TBC1 domain family member 15 (Tbc1d15), Mus musculus [Q9CXF4] (entries 1 to 176 of 353)

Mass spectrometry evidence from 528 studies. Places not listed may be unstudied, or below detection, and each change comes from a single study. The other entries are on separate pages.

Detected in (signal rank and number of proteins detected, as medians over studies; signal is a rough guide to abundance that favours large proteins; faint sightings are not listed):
- late 2-cell embryo; #200 of 5200 (2 studies, 190 to 210)
- 2-cell embryo; #140 of 1800 (2 studies)
- late 1-cell embryo; #240 of 5200 (2 studies, 210 to 280)
- 8-cell embryo; #160 of 1900 (4 studies, 130 to 210)
- MII oocytes; #270 of 5200 (3 studies, 240 to 310)
- 4-cell embryo; #160 of 1700 (4 studies, 120 to 190)
- 1-cell embryo; #200 of 2000 (2 studies, 190 to 200)
- oocytes and preimplantation embryos; #230 of 2600 (1 study)
- morula; #250 of 2400 (4 studies, 140 to 410)
- metaphase II oocytes; #290 of 1600 (1 study)
- lung fibroblasts; #760 of 7100 (1 study)
- blood myeloid cells; #780 of 6000 (1 study)
- ML-1 cells; #860 of 7000 (1 study)
- pancreas; #890 of 7000 (3 studies, 540 to 1400)
- NSC-34 cells; #860 of 6300 (1 study)
- bone marrow inflammatory monocytes; #890 of 6700 (1 study)
- blastocyst; #740 of 4200 (5 studies, 480 to 1300)
- lymph node T cells; #1000 of 7000 (1 study)
- embryo; #890 of 5400 (2 studies, 290 to 1500)
- spinal cord macrophages; #1100 of 8400 (1 study)
- CLU177 cells; #820 of 4100 (1 study)
- E0771 cells; #1000 of 6000 (1 study)
- round spermatids; #1000 of 6100 (2 studies, 700 to 1400)
- spermatocytes; #1100 of 7000 (1 study)
- spermatogonia; #1100 of 5900 (2 studies, 850 to 1300)
- IMG microglial cells; #1200 of 7700 (2 studies, 1100 to 1400)
- germinal vesicle oocytes; #880 of 3800 (2 studies, 820 to 930)
- embryonic fibroblasts; #1100 of 5900 (22 studies, middle half 910 to 1700)
- B16-F10 cells; #1200 of 7400 (1 study)
- cultured microglia; #1200 of 7000 (1 study)
- activated CD4+ T cells; #1000 of 4600 (2 studies, 870 to 1100)
- Y1 cells; #880 of 3400 (1 study)
- immortalized bone marrow-derived macrophages; #1100 of 5100 (3 studies, 970 to 2000)
- LLC cells; #1100 of 5500 (1 study)
- RAW264.7 cells; #1100 of 5100 (4 studies, 1000 to 1800)
- pancreatic islets; #1300 of 7200 (4 studies, 680 to 2100)
- Th2 cells; #1300 of 7200 (2 studies, 1200 to 1500)
- embryo head; #1400 of 7400 (1 study)
- liver sinusoidal endothelial cells; #1300 of 6500 (1 study)
- tenocytes; #1300 of 6200 (1 study)
- CT26 cells; #760 of 2100 (1 study)
- nucleus pulposus; #1100 of 4300 (1 study)
- NIH-3T3 cells; #1200 of 4900 (7 studies, 510 to 1800)
- activated B cells; #1500 of 7800 (2 studies, 1300 to 1700)
- C2C12 cells; #1400 of 6100 (2 studies, 1300 to 1400)
- naive CD4+ T cells; #1100 of 3500 (4 studies, 640 to 1500)
- LM3 cells; #1400 of 5800 (1 study)
- MH22a cells; #1400 of 6300 (1 study)
- TtT/GF cells; #800 of 2000 (1 study)
- primary neurons; #1700 of 9200 (1 study)
- iKras PDAC cells; #1300 of 5100 (1 study)
- podocytes; #1600 of 7400 (1 study)
- N9 microglia; #1400 of 6300 (1 study)
- T-cell blasts; #1200 of 4100 (1 study)
- blood progenitor cells; #1700 of 8300 (1 study)
- skin; #1400 of 5500 (2 studies, 920 to 1800)
- Pfa1 cells; #1200 of 4100 (1 study)
- bone marrow monocytes; #1200 of 4100 (1 study)
- somites; #1600 of 7500 (1 study)
- bone marrow pro/pre-B cells; #1200 of 4200 (1 study)
- cytotoxic T cells; #1500 of 6600 (5 studies, 1400 to 1700)
- testis; #1400 of 5500 (8 studies, middle half 1300 to 1700)
- AML cells; #1400 of 5600 (1 study)
- anterior presomitic mesoderm; #1700 of 7500 (1 study)
- posterior presomitic mesoderm; #1700 of 7400 (1 study)
- fibroblasts; #1500 of 6400 (2 studies, 1400 to 1700)
- BMA3.1A7 cells; #1400 of 5500 (1 study)
- B cells; #1500 of 6000 (3 studies, 880 to 1800)
- mini-oocytes; #1500 of 6000 (1 study)
- head; #1500 of 5800 (1 study)
- immortalized macrophages; #1400 of 4900 (1 study)
- gastruloids; #1400 of 5000 (1 study)
- alveolar macrophages; #1300 of 4000 (1 study)
- T cells; #1600 of 6100 (3 studies, 1300 to 2400)
- preosteoclasts; #1500 of 5600 (1 study)
- CD8+ T cells; #1700 of 6500 (15 studies, middle half 1100 to 1900)
- mammary tumor cells; #1100 of 2700 (1 study)
- pericytes; #1500 of 5000 (1 study)
- MEF cells; #1500 of 5100 (1 study)
- GT1-7 cells; #1300 of 3700 (1 study)
- lineage-negative bone marrow cells; #1300 of 4000 (1 study)
- MPC3 cells; #1100 of 2500 (1 study)
- naive CD8+ T cells; #1400 of 4700 (2 studies, 1000 to 1800)
- B16 cells; #1600 of 5600 (1 study)
- natural killer cells; #1400 of 4600 (2 studies, 1300 to 1600)
- skeletal muscle; #1700 of 6500 (3 studies, 1300 to 2400)
- spleen B cells; #1600 of 5900 (2 studies, 1600 to 1700)
- bone marrow-derived macrophages; #1600 of 5600 (10 studies, middle half 1400 to 1900)
- hematopoietic progenitor cells; #1800 of 6600 (1 study)
- spleen; #1700 of 6300 (12 studies, middle half 1600 to 1900)
- spleen T cells; #1300 of 3300 (1 study)
- lens fiber cells; #1100 of 2300 (1 study)
- glomeruli; #2200 of 9700 (1 study)
- cancer-associated fibroblasts; #1700 of 5500 (1 study)
- Neuro-2a cells; #1900 of 6900 (3 studies, 1700 to 2300)
- CD4+ T cells; #1900 of 6600 (8 studies, middle half 1500 to 1900)
- preCFU-E bone marrow progenitors; #1500 of 4400 (1 study)
- RAW264.7 cells (Mus musculus with Streptococcus suis); #1200 of 2800 (1 study)
- embryonic stem cells; #1600 of 5000 (25 studies, middle half 1200 to 1900)
- full-grown oocytes; #1300 of 3200 (2 studies, 1100 to 1500)
- spinal cord stem cell cultures; #1700 of 4900 (1 study)
- pluripotent stem cells; #2000 of 7000 (1 study)
- liver endothelial cells; #1500 of 4100 (1 study)
- oocytes; #1100 of 2000 (7 studies, 480 to 1400)
- bone marrow-derived dendritic cells; #1300 of 2900 (2 studies, 1000 to 1600)
- cortical astrocytes; #2000 of 6500 (1 study)
- MutuDC cells; #2000 of 6400 (1 study)
- Pfa1 embryonic fibroblasts; #1300 of 2800 (1 study)
- spinal cord neural stem cells; #1800 of 5400 (1 study)
- preMegE bone marrow progenitors; #1600 of 4200 (1 study)
- NCU10K cells; #1500 of 3600 (1 study)
- sublingual gland; #1500 of 3900 (1 study)
- lung neutrophils; #1600 of 4000 (2 studies, 1500 to 1700)
- colon epithelial cells; #1900 of 5800 (4 studies, 1300 to 3100)
- thymus; #2200 of 7800 (3 studies, 1600 to 2300)
- Paneth cells (Mus musculus with Salmonella enterica); #1700 of 4600 (1 study)
- lung adenocarcinoma cells; #1900 of 5500 (1 study)
- skin fibroblasts; #1900 of 5400 (1 study)
- bEnd.3 cells; #1900 of 5300 (2 studies, 1600 to 2100)
- retinal progenitor cells; #1800 of 4700 (1 study)
- J774A.1 cells; #2000 of 5900 (1 study)
- subcutaneous adipose tissue; #2400 of 8700 (1 study)
- lens; #1400 of 3100 (2 studies, 1400 to 1500)
- primary hepatocytes; #1800 of 4900 (2 studies, 1700 to 1900)
- reticulocytes; #1200 of 2000 (1 study)
- leukemia stem cells; #2100 of 6100 (2 studies, 2000 to 2200)
- γδT17 cells; #2100 of 6100 (1 study)
- Hoxb8-derived neutrophils; #1700 of 3900 (1 study)
- Paneth cells; #1800 of 4600 (1 study)
- splenic red pulp macrophages; #2200 of 6400 (1 study)
- submandibular gland; #1700 of 3900 (1 study)
- Ba/F3 cells; #1900 of 4900 (3 studies, 1700 to 1900)
- Hoxb8-derived macrophages; #1900 of 5100 (2 studies, 1700 to 2200)
- macrophages; #2000 of 5500 (2 studies, 1900 to 2100)
- pre-B cells; #1500 of 3000 (2 studies, 1100 to 1800)
- intestine; #2400 of 7800 (2 studies, 1400 to 3500)
- lung; #2200 of 6300 (15 studies, middle half 2000 to 3300)
- ovary; #2300 of 6900 (2 studies, 2000 to 2600)
- CGR8 cells; #2100 of 6000 (1 study)
- lymph node fibroblastic reticular cells; #1500 of 2800 (1 study)
- pancreatic cancer cells; #2300 of 7100 (1 study)
- mIMCD-3 cells; #2000 of 5100 (2 studies)
- small cell lung cancer cells; #2100 of 5700 (1 study)
- bone marrow neutrophils; #1800 of 4000 (3 studies, 1300 to 1900)
- intestinal crypts; #1700 of 3800 (2 studies, 1000 to 2400)
- diaphragm; #2200 of 6100 (1 study)
- cardiac endothelial cells; #1300 of 2100 (1 study)
- bone marrow; #2500 of 7600 (2 studies, 1900 to 3000)
- Hoxb8 progenitor cells; #2000 of 4800 (1 study)
- colon; #2200 of 6100 (6 studies, 1400 to 3100)
- cardiac outflow tract; #2300 of 6200 (1 study)
- muscle satellite cells; #1500 of 2700 (1 study)
- lung tumor-derived cells; #1200 of 1800 (1 study)
- BV-2 cells; #2300 of 6200 (3 studies, 1700 to 2600)
- osteoclasts; #1700 of 3400 (1 study)
- peritoneal exudate cells; #2100 of 4700 (1 study)
- hepatocytes; #2200 of 5300 (4 studies, 1100 to 4000)
- paw skin; #2500 of 6900 (2 studies)
- dentate gyrus; #2100 of 4700 (1 study)
- peritoneal macrophages; #2500 of 6800 (1 study)
- neural stem cells; #1900 of 4000 (3 studies, 1500 to 3100)
- primary myoblasts; #2200 of 5000 (2 studies, 1600 to 2700)
- neocortex; #2200 of 5100 (1 study)
- AML12 cells; #2000 of 4100 (3 studies, 850 to 2000)
- inhibitory forebrain neurons; #1900 of 3800 (1 study)
- bone marrow-derived dendritic cells (Mus musculus with Murine coronavirus); #1600 of 2600 (1 study)
- gonadal white adipocytes; #2700 of 7600 (1 study)
- jejunum; #2700 of 7600 (2 studies, 2500 to 3000)
- peripheral nerve; #1700 of 2900 (1 study)
- right ventricle; #2200 of 5100 (1 study)
- hepatoma cells; #2900 of 8600 (1 study)
- neuroblastoma tumor; #2900 of 8200 (2 studies, 1800 to 4000)
- visceral adipose tissue; #2500 of 6300 (2 studies, 2300 to 2700)
- liver; #2300 of 5300 (62 studies, middle half 1900 to 2800)
- activated T cells; #1500 of 2300 (1 study)
- cortical thymic epithelial cells; #1700 of 2900 (1 study)